# STK24 non-specific serine/threonine protein kinase in Equus caballus

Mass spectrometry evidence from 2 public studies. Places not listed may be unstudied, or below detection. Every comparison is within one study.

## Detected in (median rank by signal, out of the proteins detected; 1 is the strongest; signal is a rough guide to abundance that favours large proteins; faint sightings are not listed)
myofibroblasts; rank 590 of 3200 (1 study)
deep digital flexor tendon; rank 1500 of 3900 (1 study)
common digital extensor tendon; rank 1600 of 3800 (1 study)
superficial digital flexor tendon; rank 1700 of 4600 (1 study)